## Chromatin-enriched protein fraction of human H9 naive pluripotent stem cells (rows 1–510 of 5620)

Naive human embryonic stem cells of the H9 line were crosslinked with formaldehyde, and their chromatin was enriched by removing the soluble cytoplasm and washing away material not bound to DNA under denaturing conditions (ChEP). The crosslinks were then reversed and the proteins analysed by label-free mass spectrometry. Naive stem cells resemble the pre-implantation epiblast more closely than conventional primed stem cells do.

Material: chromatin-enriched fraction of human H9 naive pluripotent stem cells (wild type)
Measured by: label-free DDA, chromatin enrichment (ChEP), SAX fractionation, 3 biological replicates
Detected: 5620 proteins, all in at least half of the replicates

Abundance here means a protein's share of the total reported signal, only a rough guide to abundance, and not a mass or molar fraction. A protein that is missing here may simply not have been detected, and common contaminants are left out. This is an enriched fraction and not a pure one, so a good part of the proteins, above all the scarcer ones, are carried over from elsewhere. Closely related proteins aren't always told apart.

H2BC4: 23000 ppm
H2AC18/H2AC20: 15000 ppm
H4C1: 12000 ppm
H3-3A/H3-5: 9100 ppm
TUBB4B: 8000 ppm
TUBA1B: 7500 ppm
HSP90AB1: 6700 ppm
H3C1: 6400 ppm
HNRNPU: 6200 ppm
XRCC5: 6100 ppm
ANXA2/ANXA2P2: 6000 ppm
PPIA: 5900 ppm
EEF1A1/EEF1A1P5: 5800 ppm
HNRNPK: 5000 ppm
TUBA1C: 5000 ppm
HNRNPH1: 4900 ppm
EEF2: 4600 ppm
FASN: 4500 ppm
ENO1: 4400 ppm
TUBB: 4400 ppm
PGK1: 4300 ppm
HNRPA1: 4100 ppm
HSPA8: 4100 ppm
PFN1: 4000 ppm
H3C15: 3900 ppm
NPM1: 3700 ppm
PARP1: 3700 ppm
CCT6A: 3700 ppm
MATR3: 3600 ppm
HSP90AA1: 3600 ppm
NLRP7: 3600 ppm
PRDX1: 3600 ppm
YWHAE: 3600 ppm
MOV10: 3500 ppm
H2AZ2/H2AZ1: 3500 ppm
HNRNPA2B1: 3500 ppm
HNRNPM: 3500 ppm
NCL: 3400 ppm
CBX3: 3200 ppm
NONO: 3200 ppm
SAMHD1: 3100 ppm
H1-3: 3100 ppm
ACTB: 3000 ppm
XPO1: 3000 ppm
H2BC21: 3000 ppm
RPS27A: 3000 ppm
PTBP1: 3000 ppm
CSE1L: 2900 ppm
SRSF7: 2900 ppm
GAPDH: 2900 ppm
XRCC6: 2800 ppm
H1-5: 2800 ppm
HNRNPC: 2800 ppm
HSPD1: 2600 ppm
LMNB1: 2600 ppm
SET: 2500 ppm
HNRNPD: 2500 ppm
PGD: 2400 ppm
PKM: 2400 ppm
KPNB1: 2300 ppm
DNMT3L: 2300 ppm
CFL1: 2300 ppm
YWHAZ: 2300 ppm
NAP1L1: 2200 ppm
TUBB4A: 2200 ppm
TPI1: 2200 ppm
KHDRBS1: 2200 ppm
SRSF2: 2200 ppm
GSTP1: 2200 ppm
DHX9: 2200 ppm
MYL6: 2100 ppm
MSH6: 2100 ppm
CKB: 2100 ppm
DHX15: 2100 ppm
HNRNPA3: 2100 ppm
SFPQ: 2000 ppm
U2AF1/U2AF1L4: 2000 ppm
PTGES3: 2000 ppm
HSPB1: 2000 ppm
ALDOA: 2000 ppm
PYGB: 2000 ppm
EIF4A1: 1900 ppm
PCBP1: 1900 ppm
PRKDC: 1900 ppm
HMGB3: 1900 ppm
BANF1: 1900 ppm
RAN: 1800 ppm
ZNF143: 1800 ppm
DDX5: 1800 ppm
PCBP2: 1800 ppm
CCT3: 1800 ppm
TRIM28: 1800 ppm
HNRNPL: 1800 ppm
CALM2/CALM1/CALM3: 1800 ppm
VCP: 1800 ppm
PRPF8: 1700 ppm
EEF1B2: 1700 ppm
STIP1: 1700 ppm
HNRNPAB: 1700 ppm
PPP1CA: 1700 ppm
IPO5: 1700 ppm
CCT4: 1700 ppm
HNRNPF: 1700 ppm
DDX39B: 1600 ppm
EIF4A3: 1600 ppm
MYH9: 1600 ppm
ACTN4: 1600 ppm
YWHAQ: 1600 ppm
UBR4: 1600 ppm
DDX21: 1600 ppm
FUS: 1500 ppm
HSP90AB2P: 1500 ppm
CCT2: 1500 ppm
MCM4: 1500 ppm
FKBP4: 1500 ppm
PLEC: 1500 ppm
NASP: 1400 ppm
NOP58: 1400 ppm
SRSF1: 1400 ppm
PABPC1: 1400 ppm
UBA1: 1400 ppm
TXN: 1400 ppm
LDHB: 1400 ppm
EEF1G: 1400 ppm
TUBB8/TUBB8B: 1400 ppm
HNRNPH3: 1400 ppm
TUBB2B: 1400 ppm
CLTC: 1300 ppm
APEX1: 1300 ppm
FSCN1: 1300 ppm
NAT10: 1300 ppm
SNRPD3: 1300 ppm
AHSA1: 1300 ppm
NOP56: 1300 ppm
CCT5: 1300 ppm
L1TD1: 1300 ppm
HDAC1: 1300 ppm
FABP5: 1300 ppm
MCM5: 1300 ppm
HNRNPA0: 1200 ppm
GPI: 1200 ppm
KHSRP: 1200 ppm
RBBP4: 1200 ppm
SSB: 1200 ppm
RPS5: 1200 ppm
FLNB: 1200 ppm
TCP1: 1200 ppm
TCEA1: 1200 ppm
SNRNP70: 1200 ppm
RANBP1: 1200 ppm
U2AF2: 1100 ppm
PGAM1: 1100 ppm
GARS1: 1100 ppm
FLNA: 1100 ppm
ALYREF: 1100 ppm
DYNC1H1: 1100 ppm
HMGB1: 1100 ppm
MIF: 1100 ppm
SUB1: 1100 ppm
RCC2: 1100 ppm
RPS10-NUDT3: 1100 ppm
PAICS: 1100 ppm
MYL12A/MYL12B: 1100 ppm
API5: 1100 ppm
RBMX: 1100 ppm
HSPA4: 1100 ppm
EEF1D: 1100 ppm
NME2: 1100 ppm
FBL: 1000 ppm
H2AX: 1000 ppm
GFPT1: 1000 ppm
NAMPT: 1000 ppm
PSPC1: 1000 ppm
NLRP2: 1000 ppm
CCT8: 1000 ppm
SNRPC: 1000 ppm
EFTUD2: 1000 ppm
SRSF3: 1000 ppm
NOLC1: 1000 ppm
RPS7: 990 ppm
HSP90B1: 990 ppm
DSTN: 990 ppm
LMNA: 990 ppm
EIF5A/EIF5AL1: 990 ppm
EIF3A: 980 ppm
NARS1: 980 ppm
HNRNPR: 970 ppm
RPL18: 970 ppm
TUBB6: 960 ppm
ZFR: 960 ppm
MCM7: 960 ppm
DDX3X/DDX3Y: 960 ppm
WARS1: 950 ppm
YARS1: 950 ppm
CLIC1: 950 ppm
XRN2: 950 ppm
PEBP1: 940 ppm
ILF3: 940 ppm
TNPO1: 940 ppm
ACAT2: 930 ppm
RPL22: 930 ppm
ARMT1: 920 ppm
MTHFD1: 920 ppm
TUBB3: 920 ppm
TARDBP: 910 ppm
PPP2R1A: 910 ppm
TMPO: 910 ppm
RIF1: 910 ppm
DDX18: 900 ppm
HNRNPUL1: 900 ppm
SSRP1: 900 ppm
CCT7: 890 ppm
CLASP1: 890 ppm
TKT: 890 ppm
SERPINH1: 890 ppm
AARS1: 890 ppm
SYNCRIP: 890 ppm
SF3A1: 890 ppm
EPRS1: 890 ppm
LRRC59: 890 ppm
SF3B1: 890 ppm
SRSF10: 880 ppm
PHGDH: 870 ppm
HSPA9: 870 ppm
CCAR2: 870 ppm
STRAP: 860 ppm
SUPT16H: 860 ppm
FEN1: 850 ppm
CANX: 840 ppm
DNAJA2: 840 ppm
DNMT3B: 840 ppm
DDX17: 830 ppm
ATIC: 830 ppm
MSH2: 820 ppm
SNRNP200: 820 ppm
MCM3: 820 ppm
GDI2: 810 ppm
B4DH52 cDNA FLJ55916, highly similar to General transcription factor II-I: 810 ppm
RBM8A: 810 ppm
NUDC: 810 ppm
HSPA1A/HSPA1B: 810 ppm
ERH: 800 ppm
PUM3: 800 ppm
KPNA2: 800 ppm
AHCY: 790 ppm
EIF2S2: 790 ppm
YWHAH: 790 ppm
SERPINB9: 790 ppm
RPS13: 790 ppm
ST13/ST13P4: 790 ppm
SRRT: 780 ppm
RBM14: 780 ppm
SF3B4: 770 ppm
GLRX3: 770 ppm
ACLY: 770 ppm
TPM3: 770 ppm
AP2B1: 760 ppm
PSIP1: 760 ppm
RUVBL1: 750 ppm
CAND1: 750 ppm
SRP14: 750 ppm
MCM2: 750 ppm
TAGLN2: 750 ppm
SNRPD1: 750 ppm
EZR: 740 ppm
RARS1: 740 ppm
MCM6: 730 ppm
AGL: 730 ppm
PRDX2: 730 ppm
GART: 730 ppm
IDH1: 730 ppm
SPTAN1: 720 ppm
NIP7: 720 ppm
WDHD1: 720 ppm
MIPEP: 720 ppm
BRIX1: 720 ppm
MBD3: 720 ppm
HUWE1: 720 ppm
RBM39: 710 ppm
H3-7: 710 ppm
PDIA3: 710 ppm
DEK: 710 ppm
ILF2: 710 ppm
RAB1A: 710 ppm
GDF3: 710 ppm
PRMT1: 710 ppm
PSMC6: 700 ppm
RSL1D1: 700 ppm
SF1: 700 ppm
RPN1: 700 ppm
ACSL3: 700 ppm
OLA1: 700 ppm
LDHA: 690 ppm
UBE2L3/UBE2L5: 680 ppm
PHB2: 680 ppm
DRIP4: 670 ppm
RPL7: 670 ppm
SERBP1: 670 ppm
SPTBN1: 670 ppm
UBE2D2/UBE2D3: 660 ppm
HSPA5: 650 ppm
RPL4: 650 ppm
CHD4: 650 ppm
PRPF40A: 650 ppm
RTRAF: 650 ppm
KRT8: 640 ppm
TPR: 640 ppm
HNRNPUL2: 640 ppm
HINT1: 640 ppm
RPS3: 640 ppm
DPPA4: 630 ppm
NUP93: 630 ppm
DDX39A: 630 ppm
CEBPZ: 630 ppm
BOP1: 630 ppm
RPSA: 620 ppm
PCMT1: 620 ppm
USP5: 620 ppm
GAR1: 620 ppm
PRPF19: 620 ppm
KDM3B: 620 ppm
SNRPE: 620 ppm
SMARCA5: 610 ppm
MDH2: 610 ppm
MYH10: 610 ppm
HNRNPH2: 610 ppm
IQGAP1: 610 ppm
PHB1: 610 ppm
CPSF6: 610 ppm
RPL7L1: 600 ppm
RFC3: 600 ppm
HEATR1: 590 ppm
SYNE1: 590 ppm
PSMC1: 590 ppm
NGDN: 590 ppm
CNBP: 580 ppm
PSMC5: 580 ppm
HSPH1: 580 ppm
WDR36: 570 ppm
MAGOHB: 570 ppm
RTCB: 570 ppm
LCP1: 570 ppm
SF3B3: 570 ppm
RUVBL2: 560 ppm
NUMA1: 560 ppm
TIGAR: 560 ppm
TBCA: 560 ppm
S100A11: 550 ppm
CACYBP: 550 ppm
PABPN1: 550 ppm
NUP160: 540 ppm
EIF2S3/EIF2S3B: 540 ppm
LRPPRC: 540 ppm
ANXA6: 540 ppm
RACK1: 540 ppm
CARHSP1: 540 ppm
VCL: 540 ppm
NUP205: 540 ppm
CAP1: 540 ppm
SAFB: 540 ppm
HAT1: 540 ppm
TRA2B: 530 ppm
RNPS1: 530 ppm
CTNNB1: 530 ppm
NOP2: 530 ppm
TNPO3: 530 ppm
PSMD2: 530 ppm
UTF1: 530 ppm
SF3B2: 520 ppm
SNW1: 520 ppm
SNU13: 520 ppm
YWHAG: 520 ppm
PLS3: 520 ppm
HNRNPDL: 520 ppm
RANGAP1: 520 ppm
NUP155: 510 ppm
GMPS: 510 ppm
TUFM: 510 ppm
RPS2: 510 ppm
ELAVL1: 510 ppm
RPS8: 500 ppm
MTREX: 500 ppm
PUF60: 500 ppm
NUP85: 500 ppm
PYGL: 500 ppm
EIF3B: 500 ppm
CHORDC1: 490 ppm
CNDP2: 490 ppm
RPL23A: 490 ppm
PNN: 490 ppm
ATP5F1B: 490 ppm
RBBP7: 490 ppm
NPEPPS: 490 ppm
HMGB2: 490 ppm
SEC23B: 490 ppm
SMC1A: 490 ppm
CTTN: 490 ppm
WDR12: 480 ppm
H1-1: 480 ppm
KARS1: 480 ppm
USP7: 480 ppm
ANXA5: 480 ppm
SF3A3: 480 ppm
NUP62: 480 ppm
VBP1: 480 ppm
ARHGDIA: 480 ppm
PSMD3: 470 ppm
PFAS: 470 ppm
CALR: 470 ppm
BCCIP: 470 ppm
NCBP1: 470 ppm
ZNF326: 470 ppm
RPL3: 470 ppm
FKBP3: 470 ppm
RBM12: 470 ppm
DDX1: 470 ppm
COPB1: 470 ppm
WBP11: 470 ppm
SNRPB/SNRPN: 470 ppm
SRSF5: 470 ppm
SNRPF: 470 ppm
EIF2S1: 460 ppm
PSMA4: 460 ppm
SRRM2: 460 ppm
DPY30: 460 ppm
SMARCC1: 460 ppm
CPSF4: 460 ppm
EWSR1: 450 ppm
NUP133: 450 ppm
ANP32B: 450 ppm
NIFK: 450 ppm
KDM3A: 450 ppm
DNAJA1: 450 ppm
SRPK1: 450 ppm
PSMD1: 440 ppm
ATG3: 440 ppm
ATE1: 440 ppm
MAPRE1: 440 ppm
DAZAP1: 440 ppm
RPN2: 440 ppm
NPM3: 440 ppm
DSP: 430 ppm
TOP2B: 430 ppm
PSMC2: 430 ppm
DYNC1LI1: 430 ppm
LMNB2: 430 ppm
UBE2N/UBE2NL: 430 ppm
DDX47: 420 ppm
SND1: 420 ppm
DKC1: 420 ppm
ZNF207: 420 ppm
UBE2V1: 420 ppm
ENSA: 420 ppm
PDIA4: 420 ppm
MAGED2: 420 ppm
PPP1CC: 420 ppm
GPATCH4: 420 ppm
VARS1: 420 ppm
STMN1: 410 ppm
RBM25: 410 ppm
RPS6: 410 ppm
LSM4: 410 ppm
RPA3: 410 ppm
RPS4X: 410 ppm
TIA1: 410 ppm
PSMC3: 400 ppm
PWP2: 400 ppm
CBX5: 400 ppm
SMU1: 400 ppm
HSD17B4: 400 ppm
ARPC1B: 400 ppm
EBNA1BP2: 400 ppm
TTLL12: 400 ppm
SMCHD1: 400 ppm
POU5F1: 400 ppm
RBM4: 390 ppm
ANP32A: 390 ppm
TOP2A: 390 ppm
OTUB1: 390 ppm
ANP32E: 390 ppm
MDN1: 390 ppm
DNM1L: 390 ppm
WDR1: 390 ppm
EMG1: 390 ppm
UBE2I: 390 ppm
ECPAS: 390 ppm
RCC1: 390 ppm
PDCD11: 390 ppm
TIAL1: 390 ppm
COPA: 390 ppm
LARS1: 380 ppm
COPG1: 380 ppm
PDS5A: 380 ppm
MAP4: 380 ppm
NUDT21: 380 ppm
EIF4H: 380 ppm
MARS2: 380 ppm
RPL5: 380 ppm
AP2A1: 380 ppm
FTSJ3: 380 ppm
DDX23: 380 ppm
NANS: 380 ppm
FDPS: 370 ppm
XPO5: 370 ppm
GPD2: 370 ppm
D7PBN3 ESRP1/RAF1 fusion protein: 370 ppm
COPZ1: 370 ppm
PRDX6: 370 ppm
UTP14A: 370 ppm
IPO7: 370 ppm

Core histones H2B, H2A, H4 and H3 lead the list, along with abundant nuclear RNA-binding proteins such as HNRNPU, HNRNPK and MATR3, PARP1 and the Ku protein XRCC5. Tubulins, chaperones and glycolytic enzymes also rank highly, so the fraction carries substantial cytoplasmic and cytoskeletal material along with chromatin. The maternal-effect and naive-associated proteins NLRP7 and DPPA2 are detected.